Proteome of human hi12 induced pluripotent stem cells grown alongside their parental fibroblasts and derived embryoid bodies (1 to 201 of 7238)

The hi12 line was reprogrammed from human foreskin fibroblasts with a non-integrating plasmid and maintained on laminin-521 in a defined, serum-free medium. Whole-cell protein extracts were digested, labelled with isobaric TMT tags and analysed by fractionated LC-MS/MS in the same multiplex as the parental fibroblasts and embryoid bodies made from this line.

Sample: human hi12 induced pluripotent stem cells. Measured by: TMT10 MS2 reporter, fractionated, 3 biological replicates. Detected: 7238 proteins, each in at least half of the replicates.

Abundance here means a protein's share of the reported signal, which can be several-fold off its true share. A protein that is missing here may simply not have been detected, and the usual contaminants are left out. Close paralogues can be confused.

| rank | gene name | accession | name | abundance (%) |
| --- | --- | --- | --- | --- |
| 1 | HSP90AB1 | P08238 | Heat shock protein HSP 90-beta | 0.32 |
| 2 | MACF1 | H3BQK9 | Microtubule actin crosslinking factor 1 | 0.3 |
| 3 | L1TD1 | Q5T7N2 | LINE-1 type transposase domain-containing protein 1 | 0.29 |
| 4 | PRKDC | P78527 | DNA-dependent protein kinase catalytic subunit | 0.28 |
| 5 | HSPA8 | P11142 | Heat shock cognate 71 kDa protein | 0.27 |
| 6 | NCL | P19338 | Nucleolin | 0.26 |
| 7 | DYNC1H1 | Q14204 | Cytoplasmic dynein 1 heavy chain 1 | 0.25 |
| 8 | VCL | P18206 | Vinculin | 0.25 |
| 9 | FLNA | P21333 | Filamin-A | 0.25 |
| 10 | MKI67 | P46013 | Proliferation marker protein Ki-67 | 0.24 |
| 11 | FASN | P49327 | Fatty acid synthase | 0.23 |
| 12 | RANBP2 | P49792 | E3 SUMO-protein ligase RanBP2 | 0.23 |
| 13 | MYH9 | P35579 | Myosin-9 | 0.23 |
| 14 | SPTAN1 | Q13813 | Spectrin alpha chain, non-erythrocytic 1 | 0.22 |
| 15 | TOP2A | P11388 | DNA topoisomerase 2-alpha | 0.21 |
| 16 | ACTB | P60709 | Actin, cytoplasmic 1 | 0.2 |
| 17 | FLNB | O75369 | Filamin-B | 0.2 |
| 18 | MYH10 | P35580 | Myosin-10 | 0.2 |
| 19 | TPR | P12270 | Nucleoprotein TPR | 0.19 |
| 20 | RRBP1 | Q9P2E9 | Ribosome-binding protein 1 | 0.19 |
| 21 | HNRNPM | P52272 | Heterogeneous nuclear ribonucleoprotein M | 0.19 |
| 22 | PLEC | Q15149 | Plectin | 0.18 |
| 23 | SPTBN1 | Q01082 | Spectrin beta chain, non-erythrocytic 1 | 0.18 |
| 24 | MDN1 | Q9NU22 | Midasin | 0.18 |
| 25 | HSPA4 | P34932 | Heat shock 70 kDa protein 4 | 0.17 |
| 26 | HSPA9 | P38646 | Stress-70 protein, mitochondrial | 0.16 |
| 27 | EIF3A | Q14152 | Eukaryotic translation initiation factor 3 subunit A | 0.16 |
| 28 | HSPD1 | P10809 | 60 kDa heat shock protein, mitochondrial | 0.16 |
| 29 | EEF2 | P13639 | Elongation factor 2 | 0.15 |
| 30 | EEF1A1/EEF1A1P5 | P68104 | Elongation factor 1-alpha 1 | 0.15 |
| 31 | PARP1 | P09874 | Poly [ADP-ribose] polymerase 1 | 0.15 |
| 32 | STIP1 | P31948 | Stress-induced-phosphoprotein 1 | 0.15 |
| 33 | ENO1 | P06733 | Alpha-enolase | 0.15 |
| 34 | SMC2 | O95347 | Structural maintenance of chromosomes protein 2 | 0.14 |
| 35 | SMC3 | Q9UQE7 | Structural maintenance of chromosomes protein 3 | 0.14 |
| 36 | GAPDH | P04406 | Glyceraldehyde-3-phosphate dehydrogenase | 0.14 |
| 37 | HNRNPU | Q00839 | Heterogeneous nuclear ribonucleoprotein U | 0.14 |
| 38 | NUMA1 | Q14980 | Nuclear mitotic apparatus protein 1 | 0.14 |
| 39 | LMNB1 | P20700 | Lamin-B1 | 0.13 |
| 40 | NPM1 | P06748 | Nucleophosmin | 0.13 |
| 41 | SNRNP200 | O75643 | U5 small nuclear ribonucleoprotein 200 kDa helicase | 0.13 |
| 42 | EPRS1 | P07814 | Bifunctional glutamate/proline--tRNA ligase | 0.13 |
| 43 | TKT | P29401 | Transketolase | 0.13 |
| 44 | DSP | P15924 | Desmoplakin | 0.12 |
| 45 | ACLY | P53396 | ATP-citrate synthase | 0.12 |
| 46 | CCT8 | P50990 | T-complex protein 1 subunit theta | 0.12 |
| 47 | HSP90AA1 | P07900 | Heat shock protein HSP 90-alpha | 0.12 |
| 48 | DNMT3B | Q9UBC3 | DNA (cytosine-5)-methyltransferase 3B | 0.12 |
| 49 | LRPPRC | P42704 | Leucine-rich PPR motif-containing protein, mitochondrial | 0.12 |
| 50 | HSPA5 | P11021 | Endoplasmic reticulum chaperone BiP | 0.12 |
| 51 | SFPQ | P23246 | Splicing factor, proline- and glutamine-rich | 0.12 |
| 52 | KRT8 | P05787 | Keratin, type II cytoskeletal 8 | 0.12 |
| 53 | CGN | Q9P2M7 | Cingulin | 0.12 |
| 54 | TUBB4B | P68371 | Tubulin beta-4B chain | 0.12 |
| 55 | LARS1 | Q9P2J5 | Leucine--tRNA ligase, cytoplasmic | 0.12 |
| 56 | UBR4 | Q5T4S7 | E3 ubiquitin-protein ligase UBR4 | 0.12 |
| 57 | DDX5 | P17844 | Probable ATP-dependent RNA helicase DDX5 | 0.12 |
| 58 | LAMA5 | O15230 | Laminin subunit alpha-5 | 0.12 |
| 59 | SMC1A | Q14683 | Structural maintenance of chromosomes protein 1A | 0.12 |
| 60 | HSP90B1 | P14625 | Endoplasmin | 0.11 |
| 61 | NES | P48681 | Nestin | 0.11 |
| 62 | MCM3 | P25205 | DNA replication licensing factor MCM3 | 0.11 |
| 63 | MAP4 | P27816 | Microtubule-associated protein 4 | 0.11 |
| 64 | SMARCA5 | O60264 | SWI/SNF-related matrix-associated actin-dependent regulator of chromatin subfamily A member 5 | 0.11 |
| 65 | DST | Q03001 | Dystonin | 0.11 |
| 66 | CKAP5 | Q14008 | Cytoskeleton-associated protein 5 | 0.11 |
| 67 | PRRC2C | Q9Y520 | Protein PRRC2C | 0.11 |
| 68 | CCT5 | P48643 | T-complex protein 1 subunit epsilon | 0.11 |
| 69 | TRIM28 | Q13263 | Transcription intermediary factor 1-beta | 0.11 |
| 70 | IDH1 | O75874 | Isocitrate dehydrogenase [NADP] cytoplasmic | 0.11 |
| 71 | NASP | P49321 | Nuclear autoantigenic sperm protein | 0.1 |
| 72 | SYNCRIP | O60506 | Heterogeneous nuclear ribonucleoprotein Q | 0.1 |
| 73 | EIF4G1 | E7EUU4 | Eukaryotic translation initiation factor 4 gamma 1 | 0.1 |
| 74 | DDX21 | Q9NR30 | Nucleolar RNA helicase 2 | 0.1 |
| 75 | DHX9 | Q08211 | ATP-dependent RNA helicase A | 0.1 |
| 76 | CENPF | P49454 | Centromere protein F | 0.1 |
| 77 | TCOF1 | Q13428 | Treacle protein | 0.1 |
| 78 | ATIC | P31939 | Bifunctional purine biosynthesis protein ATIC | 0.1 |
| 79 | PABPC1/PABPC3 | P11940 | Polyadenylate-binding protein 1 | 0.1 |
| 80 | RCC2 | Q9P258 | Protein RCC2 | 0.1 |
| 81 | HUWE1 | Q7Z6Z7 | E3 ubiquitin-protein ligase HUWE1 | 0.1 |
| 82 | KTN1 | Q86UP2 | Kinectin | 0.1 |
| 83 | AKAP12 | Q02952 | A-kinase anchor protein 12 | 0.099 |
| 84 | MSH2 | P43246 | DNA mismatch repair protein Msh2 | 0.099 |
| 85 | MSN | P26038 | Moesin | 0.099 |
| 86 | PPIA | P62937 | Peptidyl-prolyl cis-trans isomerase A | 0.098 |
| 87 | ATP5F1A | P25705 | ATP synthase F(1) complex subunit alpha, mitochondrial | 0.098 |
| 88 | IMMT | Q16891 | MICOS complex subunit MIC60 | 0.097 |
| 89 | AARS1 | P49588 | Alanine--tRNA ligase, cytoplasmic | 0.097 |
| 90 | TLN1 | Q9Y490 | Talin-1 | 0.097 |
| 91 | PRDX1 | Q06830 | Peroxiredoxin-1 | 0.097 |
| 92 | PRPF8 | Q6P2Q9 | Pre-mRNA-processing-splicing factor 8 | 0.097 |
| 93 | SSB | P05455 | Lupus La protein | 0.097 |
| 94 | GCN1 | Q92616 | Stalled ribosome sensor GCN1 | 0.097 |
| 95 | MATR3 | P43243 | Matrin-3 | 0.097 |
| 96 | VCP | P55072 | Transitional endoplasmic reticulum ATPase | 0.096 |
| 97 | CLTC | Q00610 | Clathrin heavy chain 1 | 0.096 |
| 98 | RAD50 | Q92878 | DNA repair protein RAD50 | 0.095 |
| 99 | NUP93 | Q8N1F7 | Nuclear pore complex protein Nup93 | 0.095 |
| 100 | MSH6 | P52701 | DNA mismatch repair protein Msh6 | 0.095 |
| 101 | HNRNPA2B1 | P22626 | Heterogeneous nuclear ribonucleoproteins A2/B1 | 0.094 |
| 102 | MTHFD1 | P11586 | C-1-tetrahydrofolate synthase, cytoplasmic | 0.094 |
| 103 | ATP1A1 | P05023 | Sodium/potassium-transporting ATPase subunit alpha-1 | 0.094 |
| 104 | RIF1 | Q5UIP0 | Telomere-associated protein RIF1 | 0.094 |
| 105 | IGF2BP1 | Q9NZI8 | Insulin-like growth factor 2 mRNA-binding protein 1 | 0.093 |
| 106 | SND1 | Q7KZF4 | Staphylococcal nuclease domain-containing protein 1 | 0.093 |
| 107 | SMC4 | Q9NTJ3 | Structural maintenance of chromosomes protein 4 | 0.092 |
| 108 | EZR | P15311 | Ezrin | 0.091 |
| 109 | PDCD11 | Q14690 | Protein RRP5 homolog | 0.091 |
| 110 | CCT2 | P78371 | T-complex protein 1 subunit beta | 0.091 |
| 111 | NOLC1 | Q14978 | Nucleolar and coiled-body phosphoprotein 1 | 0.091 |
| 112 | H2BC12L/H2BC12 | P57053 | Histone H2B type F-S | 0.091 |
| 113 | HK1 | P19367 | Hexokinase-1 | 0.09 |
| 114 | AASS | Q9UDR5 | Alpha-aminoadipic semialdehyde synthase, mitochondrial | 0.09 |
| 115 | TUBA1A/TUBA3D/TUBA3C | Q71U36 | Tubulin alpha-1A chain | 0.089 |
| 116 | ILF3 | Q12906 | Interleukin enhancer-binding factor 3 | 0.089 |
| 117 | PKM | P14618 | Pyruvate kinase PKM | 0.088 |
| 118 | UTRN | P46939 | Utrophin | 0.088 |
| 119 | PSIP1 | O75475 | PC4 and SFRS1-interacting protein | 0.088 |
| 120 | CALD1 | Q05682 | Caldesmon | 0.087 |
| 121 | LAMB2 | P55268 | Laminin subunit beta-2 | 0.087 |
| 122 | THRAP3 | Q9Y2W1 | Thyroid hormone receptor-associated protein 3 | 0.087 |
| 123 | ACTN4 | O43707 | Alpha-actinin-4 | 0.086 |
| 124 | CAD | P27708 | Multifunctional protein CAD | 0.086 |
| 125 | CCT3 | P49368 | T-complex protein 1 subunit gamma | 0.085 |
| 126 | RBMX | P38159 | RNA-binding motif protein, X chromosome | 0.085 |
| 127 | EIF4A1 | P60842 | Eukaryotic initiation factor 4A-I | 0.085 |
| 128 | CAND1 | Q86VP6 | Cullin-associated NEDD8-dissociated protein 1 | 0.085 |
| 129 | LAMC1 | P11047 | Laminin subunit gamma-1 | 0.084 |
| 130 | PDIA3 | P30101 | Protein disulfide-isomerase A3 | 0.084 |
| 131 | CCT6A | P40227 | T-complex protein 1 subunit zeta | 0.084 |
| 132 | ACACA | Q13085 | Acetyl-CoA carboxylase 1 | 0.084 |
| 133 | CSDE1 | O75534 | Cold shock domain-containing protein E1 | 0.084 |
| 134 | GOLGB1 | Q14789 | Golgin subfamily B member 1 | 0.084 |
| 135 | CSE1L | P55060 | Exportin-2 | 0.082 |
| 136 | MCM6 | Q14566 | DNA replication licensing factor MCM6 | 0.082 |
| 137 | IQGAP1 | P46940 | Ras GTPase-activating-like protein IQGAP1 | 0.082 |
| 138 | UGP2 | Q16851 | UTP--glucose-1-phosphate uridylyltransferase | 0.082 |
| 139 | XRCC6 | P12956 | X-ray repair cross-complementing protein 6 | 0.082 |
| 140 | ADAR | P55265 | Double-stranded RNA-specific adenosine deaminase | 0.081 |
| 141 | GTF2I | P78347 | General transcription factor II-I | 0.08 |
| 142 | DNMT1 | P26358 | DNA (cytosine-5)-methyltransferase 1 | 0.079 |
| 143 | FKBP4 | Q02790 | Peptidyl-prolyl cis-trans isomerase FKBP4 | 0.079 |
| 144 | RPL3 | P39023 | Large ribosomal subunit protein uL3 | 0.079 |
| 145 | TNKS1BP1 | Q9C0C2 | 182 kDa tankyrase-1-binding protein | 0.079 |
| 146 | CHD4 | Q14839 | Chromodomain-helicase-DNA-binding protein 4 | 0.079 |
| 147 | CTNNA1 | P35221 | Catenin alpha-1 | 0.079 |
| 148 | TARS1 | P26639 | Threonine--tRNA ligase 1, cytoplasmic | 0.078 |
| 149 | MAP1B | P46821 | Microtubule-associated protein 1B | 0.078 |
| 150 | HNRNPL | P14866 | Heterogeneous nuclear ribonucleoprotein L | 0.078 |
| 151 | DIAPH1 | O60610 | Protein diaphanous homolog 1 | 0.078 |
| 152 | MCM2 | P49736 | DNA replication licensing factor MCM2 | 0.078 |
| 153 | HMGCS1 | Q01581 | Hydroxymethylglutaryl-CoA synthase, cytoplasmic | 0.078 |
| 154 | HNRNPD | Q14103 | Heterogeneous nuclear ribonucleoprotein D0 | 0.078 |
| 155 | BOD1L1 | Q8NFC6 | Biorientation of chromosomes in cell division protein 1-like 1 | 0.077 |
| 156 | P4HB | P07237 | Protein disulfide-isomerase | 0.077 |
| 157 | CCT7 | Q99832 | T-complex protein 1 subunit eta | 0.077 |
| 158 | RPS3A | P61247 | Small ribosomal subunit protein eS1 | 0.076 |
| 159 | NUDC | Q9Y266 | Nuclear migration protein nudC | 0.076 |
| 160 | LUZP1 | Q86V48 | Leucine zipper protein 1 | 0.076 |
| 161 | PDCD6IP | Q8WUM4 | Programmed cell death 6-interacting protein | 0.076 |
| 162 | PSMD1 | Q99460 | 26S proteasome non-ATPase regulatory subunit 1 | 0.075 |
| 163 | DDX46 | Q7L014 | Probable ATP-dependent RNA helicase DDX46 | 0.075 |
| 164 | HDLBP | Q00341 | Vigilin | 0.075 |
| 165 | XRCC5 | P13010 | X-ray repair cross-complementing protein 5 | 0.075 |
| 166 | AHCY | P23526 | Adenosylhomocysteinase | 0.075 |
| 167 | SYNE2 | Q8WXH0 | Nesprin-2 | 0.075 |
| 168 | CCT4 | P50991 | T-complex protein 1 subunit delta | 0.075 |
| 169 | UBTF | E9PKP7 | Nucleolar transcription factor 1 | 0.075 |
| 170 | TALDO1 | P37837 | Transaldolase | 0.074 |
| 171 | GART | P22102 | Trifunctional purine biosynthetic protein adenosine-3 | 0.074 |
| 172 | DHX15 | O43143 | ATP-dependent RNA helicase DHX15 | 0.074 |
| 173 | DDX3X | A0A0D9SFB3 | ATP-dependent RNA helicase DDX3X | 0.074 |
| 174 | EPB41L2 | O43491 | Band 4.1-like protein 2 | 0.074 |
| 175 | POLR2A | P24928 | DNA-directed RNA polymerase II subunit RPB1 | 0.073 |
| 176 | CGNL1 | Q0VF96 | Cingulin-like protein 1 | 0.073 |
| 177 | ALDOA | P04075 | Fructose-bisphosphate aldolase A | 0.073 |
| 178 | NAA15 | Q9BXJ9 | N-alpha-acetyltransferase 15, NatA auxiliary subunit | 0.073 |
| 179 | KRT18 | P05783 | Keratin, type I cytoskeletal 18 | 0.073 |
| 180 | EIF3C | Q99613 | Eukaryotic translation initiation factor 3 subunit C | 0.073 |
| 181 | NONO | Q15233 | Non-POU domain-containing octamer-binding protein | 0.073 |
| 182 | HYOU1 | Q9Y4L1 | Hypoxia up-regulated protein 1 | 0.072 |
| 183 | LRP1 | Q07954 | Prolow-density lipoprotein receptor-related protein 1 | 0.072 |
| 184 | RPS10 | P46783 | Small ribosomal subunit protein eS10 | 0.071 |
| 185 | SUPT16H | Q9Y5B9 | FACT complex subunit SPT16 | 0.071 |
| 186 | PA2G4 | Q9UQ80 | Proliferation-associated protein 2G4 | 0.071 |
| 187 | PAICS | P22234 | Bifunctional phosphoribosylaminoimidazole carboxylase/phosphoribosylaminoimidazole succinocarboxamide synthetase | 0.071 |
| 188 | EIF4B | P23588 | Eukaryotic translation initiation factor 4B | 0.071 |
| 189 | RPS27A | P62979 | Ubiquitin-ribosomal protein eS31 fusion protein | 0.07 |
| 190 | ECPAS | Q5VYK3 | Proteasome adapter and scaffold protein ECM29 | 0.07 |
| 191 | KHSRP | Q92945 | Far upstream element-binding protein 2 | 0.07 |
| 192 | GMPS | P49915 | GMP synthase [glutamine-hydrolyzing] | 0.07 |
| 193 | HSPH1 | Q92598 | Heat shock protein 105 kDa | 0.07 |
| 194 | SAFB | Q15424 | Scaffold attachment factor B1 | 0.069 |
| 195 | RPS3 | P23396 | Small ribosomal subunit protein uS3 | 0.069 |
| 196 | COPA | P53621 | Coatomer subunit alpha | 0.069 |
| 197 | YARS1 | P54577 | Tyrosine--tRNA ligase, cytoplasmic | 0.069 |
| 198 | YWHAE | P62258 | 14-3-3 protein epsilon | 0.069 |
| 199 | EIF5B | O60841 | Eukaryotic translation initiation factor 5B | 0.069 |
| 200 | FLNC | Q14315 | Filamin-C | 0.068 |
| 201 | AFDN | P55196 | Afadin | 0.068 |

L1TD1 and DNMT3B, both characteristic of pluripotent cells, rank among the most abundant proteins, alongside chaperones, translation factors and proliferation markers such as MKI67 and TOP2A. Very large proteins such as MACF1, PRKDC and DYNC1H1 also sit near the top.